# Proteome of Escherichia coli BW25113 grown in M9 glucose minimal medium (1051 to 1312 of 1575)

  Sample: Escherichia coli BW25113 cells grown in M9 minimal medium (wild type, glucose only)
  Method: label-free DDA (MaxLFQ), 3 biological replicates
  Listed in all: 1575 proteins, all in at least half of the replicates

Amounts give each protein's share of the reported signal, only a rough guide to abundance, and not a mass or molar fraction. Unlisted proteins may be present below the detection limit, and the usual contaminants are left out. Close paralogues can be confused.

  uspF, Universal stress protein F | 84 ppm
  wzzE, ECA polysaccharide chain length modulation protein | 84 ppm
  ubiK, Ubiquinone biosynthesis accessory factor UbiK | 82 ppm
  hflD, High frequency lysogenization protein HflD | 82 ppm
  nuoH, NADH-quinone oxidoreductase subunit H | 82 ppm
  argR, Arginine repressor | 82 ppm
  trmD, tRNA (guanine-N(1)-)-methyltransferase | 82 ppm
  modA, Molybdate-binding protein ModA | 82 ppm
  frmR, Transcriptional repressor FrmR | 82 ppm
  waaF, Lipopolysaccharide heptosyltransferase 2 | 82 ppm
  nagE, PTS system N-acetylglucosamine-specific EIICBA component | 81 ppm
  agp, Glucose-1-phosphatase | 81 ppm
  yggT, Uncharacterized protein YggT | 81 ppm
  gsk, Guanosine-inosine kinase | 81 ppm
  parE, DNA topoisomerase 4 subunit B | 81 ppm
  bglX, Periplasmic beta-glucosidase | 81 ppm
  coaBC, Coenzyme A biosynthesis bifunctional protein CoaBC | 80 ppm
  yhbO, Protein/nucleic acid deglycase 2 | 80 ppm
  gutQ, Arabinose 5-phosphate isomerase GutQ | 80 ppm
  nagA, N-acetylglucosamine-6-phosphate deacetylase | 79 ppm
  rlmJ, Ribosomal RNA large subunit methyltransferase J | 79 ppm
  cra, Catabolite repressor/activator | 79 ppm
  mnmE, tRNA modification GTPase MnmE | 79 ppm
  diaA, DnaA initiator-associating protein DiaA | 78 ppm
  nlpD, Murein hydrolase activator NlpD | 78 ppm
  prfA, Peptide chain release factor RF1 | 78 ppm
  dtd, D-aminoacyl-tRNA deacylase | 78 ppm
  fucU, L-fucose mutarotase | 77 ppm
  fabY, Probable acyltransferase FabY | 77 ppm
  tesA, Thioesterase 1/protease 1/lysophospholipase L1 | 77 ppm
  ppk, Polyphosphate kinase | 77 ppm
  sdhC, Succinate dehydrogenase cytochrome b556 subunit | 77 ppm
  sseB, Protein SseB | 77 ppm
  yicH, AsmA family protein YicH | 77 ppm
  wbbK, Putative glycosyltransferase WbbK | 77 ppm
  rstA, Transcriptional regulatory protein RstA | 77 ppm
  lpxD, UDP-3-O-(3-hydroxymyristoyl)glucosamine N-acyltransferase | 76 ppm
  pncC, Nicotinamide-nucleotide amidohydrolase PncC | 76 ppm
  edd, Phosphogluconate dehydratase | 76 ppm
  yhbY, RNA-binding protein YhbY | 76 ppm
  hemE, Uroporphyrinogen decarboxylase | 75 ppm
  ugpQ, Glycerophosphodiester phosphodiesterase, cytoplasmic | 75 ppm
  livM, High-affinity branched-chain amino acid transport system permease protein LivM | 75 ppm
  lysU, Lysine--tRNA ligase, heat inducible | 75 ppm
  glcB, Malate synthase G | 75 ppm
  ispE, 4-diphosphocytidyl-2-C-methyl-D-erythritol kinase | 75 ppm
  iadA, Isoaspartyl dipeptidase | 74 ppm
  ydbK, Probable pyruvate-flavodoxin oxidoreductase | 74 ppm
  ispH, 4-hydroxy-3-methylbut-2-enyl diphosphate reductase | 74 ppm
  udk, Uridine kinase | 74 ppm
  tatA, Sec-independent protein translocase protein TatA | 74 ppm
  nhaB, Na(+)/H(+) antiporter NhaB | 74 ppm
  rlmB, 23S rRNA (guanosine-2'-O-)-methyltransferase RlmB | 73 ppm
  codB, Cytosine permease | 72 ppm
  nagC, DNA-binding transcriptional dual regulator NagC | 72 ppm
  mutS, DNA mismatch repair protein MutS | 72 ppm
  serB, Phosphoserine phosphatase | 72 ppm
  selA, L-seryl-tRNA(Sec) selenium transferase | 72 ppm
  nrdR, Transcriptional repressor NrdR | 71 ppm
  bisC, Biotin sulfoxide reductase | 71 ppm
  fpr, Flavodoxin/ferredoxin--NADP reductase | 71 ppm
  mrcA, Penicillin-binding protein 1A | 71 ppm
  corC, Magnesium and cobalt efflux protein CorC | 71 ppm
  pepT, Peptidase T | 71 ppm
  rluC, Ribosomal large subunit pseudouridine synthase C | 70 ppm
  yciF, Protein YciF | 70 ppm
  ydcI, Uncharacterized HTH-type transcriptional regulator YdcI | 70 ppm
  pqiC, Intermembrane transport lipoprotein PqiC | 70 ppm
  nemA, N-ethylmaleimide reductase | 70 ppm
  ahr, Aldehyde reductase Ahr | 70 ppm
  slp, Outer membrane protein Slp | 70 ppm
  ycgM, Oxaloacetate tautomerase YcgM | 70 ppm
  ybiU, Uncharacterized protein YbiU | 70 ppm
  grxA, Glutaredoxin 1 | 69 ppm
  pdhR, Pyruvate dehydrogenase complex repressor | 69 ppm
  kdgK, 2-dehydro-3-deoxygluconokinase | 69 ppm
  yqcA, Flavodoxin YqcA | 69 ppm
  rpoN, RNA polymerase sigma-54 factor | 69 ppm
  sppA, Protease 4 | 69 ppm
  nnr, Bifunctional NAD(P)H-hydrate repair enzyme Nnr | 68 ppm
  nlpI, Lipoprotein NlpI | 68 ppm
  thiL, Thiamine-monophosphate kinase | 68 ppm
  dppF, Dipeptide transport ATP-binding protein DppF | 68 ppm
  trhO, tRNA uridine(34) hydroxylase | 68 ppm
  pitA, Low-affinity inorganic phosphate transporter PitA | 68 ppm
  yadG, Uncharacterized ABC transporter ATP-binding protein YadG | 68 ppm
  yqjI, Transcriptional regulator YqjI | 68 ppm
  glnK, Nitrogen regulatory protein GlnK | 68 ppm
  dapE, Succinyl-diaminopimelate desuccinylase | 68 ppm
  yihX, Alpha-D-glucose 1-phosphate phosphatase YihX | 68 ppm
  yciA, Acyl-CoA thioester hydrolase YciA | 68 ppm
  bepA, Beta-barrel assembly-enhancing protease | 67 ppm
  lolB, Outer-membrane lipoprotein LolB | 67 ppm
  pdxK, Pyridoxine/pyridoxal/pyridoxamine kinase | 67 ppm
  yqjG, Glutathionyl-hydroquinone reductase YqjG | 67 ppm
  mltB, Membrane-bound lytic murein transglycosylase B | 67 ppm
  fhuE, Hydroxamate siderophore receptor FhuE | 67 ppm
  ycbZ, Putative Lon protease homolog | 67 ppm
  add, Adenosine deaminase | 67 ppm
  oppF, Oligopeptide transport ATP-binding protein OppF | 67 ppm
  ggt, Glutathione hydrolase proenzyme | 67 ppm
  sdaB, L-serine dehydratase 2 | 67 ppm
  treA, Periplasmic trehalase | 67 ppm
  hisP, Histidine/lysine/arginine/ornithine transport ATP-binding protein HisP | 66 ppm
  mppA, Periplasmic murein peptide-binding protein MppA | 66 ppm
  yfcL, Uncharacterized protein YfcL | 66 ppm
  tolR, Tol-Pal system protein TolR | 66 ppm
  slt, Soluble lytic murein transglycosylase | 66 ppm
  yigL, Pyridoxal phosphate phosphatase YigL | 66 ppm
  rsd, Regulator of sigma D | 65 ppm
  phoU, Phosphate-specific transport system accessory protein PhoU | 65 ppm
  fruA, PTS system fructose-specific EIIB'BC component | 65 ppm
  degS, Serine endoprotease DegS | 65 ppm
  dmsD, Tat proofreading chaperone DmsD | 65 ppm
  deoA, Thymidine phosphorylase | 65 ppm
  queD, 6-carboxy-5,6,7,8-tetrahydropterin synthase | 65 ppm
  ptsP, Phosphoenolpyruvate-dependent phosphotransferase system | 64 ppm
  cdd, Cytidine deaminase | 64 ppm
  cyaY, Iron-sulfur cluster assembly protein CyaY | 64 ppm
  yfeY, Uncharacterized protein YfeY | 64 ppm
  yacG, DNA gyrase inhibitor YacG | 63 ppm
  coaA, Pantothenate kinase | 63 ppm
  ppsR, Phosphoenolpyruvate synthase regulatory protein | 63 ppm
  pdxY, Pyridoxal kinase PdxY | 63 ppm
  lamB, Maltoporin | 63 ppm
  speC, Constitutive ornithine decarboxylase | 63 ppm
  yidB, Uncharacterized protein YidB | 63 ppm
  ribF, Bifunctional riboflavin kinase/FMN adenylyltransferase | 63 ppm
  cydD, Glutathione/L-cysteine transport system ATP-binding/permease protein CydD | 63 ppm
  ybjI, 5-amino-6-(5-phospho-D-ribitylamino)uracil phosphatase YbjI | 63 ppm
  yhbW, Luciferase-like monooxygenase | 63 ppm
  malQ, 4-alpha-glucanotransferase | 62 ppm
  ispA, Farnesyl diphosphate synthase | 62 ppm
  hemN, Oxygen-independent coproporphyrinogen III oxidase | 62 ppm
  fruB, Multiphosphoryl transfer protein | 62 ppm
  alaA, Glutamate-pyruvate aminotransferase AlaA | 62 ppm
  sodC, Superoxide dismutase [Cu-Zn] | 62 ppm
  trpR, Trp operon repressor | 62 ppm
  yheS, Probable ATP-binding protein YheS | 61 ppm
  dnaB, Replicative DNA helicase DnaB | 61 ppm
  cyaA, Adenylate cyclase | 61 ppm
  yecD, Isochorismatase family protein YecD | 61 ppm
  eptC, Phosphoethanolamine transferase EptC | 61 ppm
  ribA, GTP cyclohydrolase-2 | 61 ppm
  yghA, Uncharacterized oxidoreductase YghA | 61 ppm
  nadR, Trifunctional NAD biosynthesis/regulator protein NadR | 61 ppm
  arcB, Aerobic respiration control sensor protein ArcB | 61 ppm
  ruvB, Holliday junction branch migration complex subunit RuvB | 60 ppm
  yecM, Protein YecM | 60 ppm
  nupC, Nucleoside permease NupC | 60 ppm
  nudC, NAD-capped RNA hydrolase NudC | 60 ppm
  rsmE, Ribosomal RNA small subunit methyltransferase E | 60 ppm
  yciT, Uncharacterized HTH-type transcriptional regulator YciT | 60 ppm
  wecB, UDP-N-acetylglucosamine 2-epimerase | 60 ppm
  yfiH, Purine nucleoside phosphorylase YfiH | 59 ppm
  ubiI, 2-octaprenylphenol hydroxylase | 59 ppm
  sdhE, FAD assembly factor SdhE | 59 ppm
  cmoA, Carboxy-S-adenosyl-L-methionine synthase | 59 ppm
  ibpA, Small heat shock protein IbpA | 59 ppm
  gpmB, Probable phosphoglycerate mutase GpmB | 59 ppm
  malK, Maltose/maltodextrin import ATP-binding protein MalK | 59 ppm
  yeaO, Uncharacterized protein YeaO | 59 ppm
  yjhU, Uncharacterized transcriptional regulator YjhU | 59 ppm
  yffB, Protein YffB | 59 ppm
  queC, 7-cyano-7-deazaguanine synthase | 59 ppm
  zur, Zinc uptake regulation protein | 58 ppm
  racR, DNA-binding transcriptional repressor RacR | 58 ppm
  rsmG, Ribosomal RNA small subunit methyltransferase G | 58 ppm
  bcsG, Cellulose biosynthesis protein BcsG | 58 ppm
  yjgR, Uncharacterized protein YjgR | 58 ppm
  pncA, Nicotinamidase | 58 ppm
  pldA, Phospholipase A1 | 58 ppm
  rlmM, Ribosomal RNA large subunit methyltransferase M | 58 ppm
  ftsI, Peptidoglycan D,D-transpeptidase FtsI | 57 ppm
  emrA, Multidrug export protein EmrA | 57 ppm
  bioF, 8-amino-7-oxononanoate synthase | 57 ppm
  nudJ, Phosphatase NudJ | 57 ppm
  queA, S-adenosylmethionine:tRNA ribosyltransferase-isomerase | 57 ppm
  yfaY, NMN amidohydrolase-like protein YfaY | 57 ppm
  cysG, Siroheme synthase | 57 ppm
  ynfB, UPF0482 protein YnfB | 57 ppm
  fadE, Acyl-coenzyme A dehydrogenase | 56 ppm
  hrpA, ATP-dependent RNA helicase HrpA | 56 ppm
  cpdB, 2',3'-cyclic-nucleotide 2'-phosphodiesterase/3'-nucleotidase | 56 ppm
  yeiG, S-formylglutathione hydrolase YeiG | 56 ppm
  rph, Truncated inactive ribonuclease PH | 56 ppm
  ybaK, Cys-tRNA(Pro)/Cys-tRNA(Cys) deacylase YbaK | 56 ppm
  fdhE, Protein FdhE | 56 ppm
  minC, Septum site-determining protein MinC | 56 ppm
  modE, DNA-binding transcriptional dual regulator ModE | 56 ppm
  cysU, Sulfate transport system permease protein CysT | 56 ppm
  qorB, Quinone oxidoreductase 2 | 56 ppm
  gltL, Glutamate/aspartate import ATP-binding protein GltL | 56 ppm
  rsmB, Ribosomal RNA small subunit methyltransferase B | 55 ppm
  amyA, Cytoplasmic alpha-amylase | 55 ppm
  lgt, Phosphatidylglycerol--prolipoprotein diacylglyceryl transferase | 55 ppm
  patA, Putrescine aminotransferase | 55 ppm
  pstB, Phosphate import ATP-binding protein PstB | 55 ppm
  glpX, Fructose-1,6-bisphosphatase 1 class 2 | 55 ppm
  gloB, Hydroxyacylglutathione hydrolase GloB | 55 ppm
  mog, Molybdopterin adenylyltransferase | 55 ppm
  hemG, Protoporphyrinogen IX dehydrogenase [quinone] | 54 ppm
  yafV, Omega-amidase YafV | 54 ppm
  mak, Fructokinase | 54 ppm
  radA, DNA repair protein RadA | 54 ppm
  ypfJ, Uncharacterized protein YpfJ | 54 ppm
  yggS, Pyridoxal phosphate homeostasis protein | 54 ppm
  yhiI, Uncharacterized protein YhiI | 54 ppm
  yciW, Uncharacterized protein YciW | 54 ppm
  alaC, Glutamate-pyruvate aminotransferase AlaC | 54 ppm
  cydB, Cytochrome bd-I ubiquinol oxidase subunit 2 | 54 ppm
  wecC, UDP-N-acetyl-D-mannosamine dehydrogenase | 54 ppm
  ybaL, Putative cation/proton antiporter YbaL | 54 ppm
  rpoE, ECF RNA polymerase sigma-E factor | 54 ppm
  rffG, dTDP-glucose 4,6-dehydratase 2 | 54 ppm
  slmA, Nucleoid occlusion factor SlmA | 54 ppm
  spoT, Bifunctional (p)ppGpp synthase/hydrolase SpoT | 54 ppm
  ldcA, Murein tetrapeptide carboxypeptidase | 53 ppm
  dacB, D-alanyl-D-alanine carboxypeptidase DacB | 53 ppm
  mlaF, Intermembrane phospholipid transport system ATP-binding protein MlaF | 53 ppm
  mdoD, Glucans biosynthesis protein D | 53 ppm
  ribD, Riboflavin biosynthesis protein RibD | 52 ppm
  oppD, Oligopeptide transport ATP-binding protein OppD | 52 ppm
  queE, 7-carboxy-7-deazaguanine synthase | 52 ppm
  gpr, L-glyceraldehyde 3-phosphate reductase | 52 ppm
  ydcY, Uncharacterized protein YdcY | 52 ppm
  uvrD, DNA helicase II | 52 ppm
  ybhG, UPF0194 membrane protein YbhG | 51 ppm
  fadR, Fatty acid metabolism regulator protein | 51 ppm
  yebO, Uncharacterized protein YebO | 51 ppm
  dnaA, Chromosomal replication initiator protein DnaA | 51 ppm
  tyrR, HTH-type transcriptional regulatory protein TyrR | 51 ppm
  tsaB, tRNA threonylcarbamoyladenosine biosynthesis protein TsaB | 51 ppm
  murF, UDP-N-acetylmuramoyl-tripeptide--D-alanyl-D-alanine ligase | 51 ppm
  syd, Protein Syd | 50 ppm
  yiiM, Protein YiiM | 50 ppm
  yfcH, Epimerase family protein YfcH | 50 ppm
  ymdB, O-acetyl-ADP-ribose deacetylase | 50 ppm
  ftsN, Cell division protein FtsN | 50 ppm
  fepB, Ferric enterobactin-binding periplasmic protein FepB | 50 ppm
  ydeI, Uncharacterized protein YdeI | 50 ppm
  yhhA, Uncharacterized protein YhhA | 49 ppm
  ruvA, Holliday junction branch migration complex subunit RuvA | 49 ppm
  murG, UDP-N-acetylglucosamine--N-acetylmuramyl-(pentapeptide) pyrophosphoryl-undecaprenol N-acetylglucosamine transferase | 49 ppm
  clsA, Cardiolipin synthase A | 49 ppm
  nrdE, Ribonucleoside-diphosphate reductase 2 subunit alpha | 49 ppm
  rseA, Anti-sigma-E factor RseA | 49 ppm
  zntA, Zinc/cadmium/lead-transporting P-type ATPase | 48 ppm
  tusA, Sulfur carrier protein TusA | 48 ppm
  deoR, Deoxyribose operon repressor | 48 ppm
  pdeL, Cyclic di-GMP phosphodiesterase PdeL | 48 ppm
  ilvG, Putative acetolactate synthase isozyme 2 large subunit | 48 ppm
  dkgB, Methylglyoxal reductase DkgB | 48 ppm
  dsbB, Disulfide bond formation protein B | 48 ppm
  ytfB, Cell division protein YtfB | 48 ppm
  ftsK, DNA translocase FtsK | 48 ppm
  mukF, Chromosome partition protein MukF | 47 ppm
  yebE, Inner membrane protein YebE | 47 ppm
  truB, tRNA pseudouridine synthase B | 47 ppm
  yddE, Uncharacterized isomerase YddE | 46 ppm
  C0P57_004773, Restriction endonuclease subunit S | 46 ppm
  speG, Spermidine N(1)-acetyltransferase | 46 ppm